== AAEL006169 – Lysosomal aspartic protease, Aedes aegypti ==

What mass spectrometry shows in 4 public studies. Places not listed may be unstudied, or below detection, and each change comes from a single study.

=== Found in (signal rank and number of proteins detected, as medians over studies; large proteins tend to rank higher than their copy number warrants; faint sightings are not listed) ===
- midgut | no. 280 of 2900 (1 study)
- testis (Aedes aegypti with Wolbachia pipientis) | no. 370 of 2400 (1 study)
- hemolymph | no. 270 of 1100 (1 study)
- Aag-2 cells | no. 350 of 1400 (1 study)
- Aag-2 cells (Aedes aegypti with Chikungunya virus) | no. 380 of 1300 (1 study)
- embryo (Aedes aegypti with Wolbachia pipientis) | no. 470 of 1000 (1 study)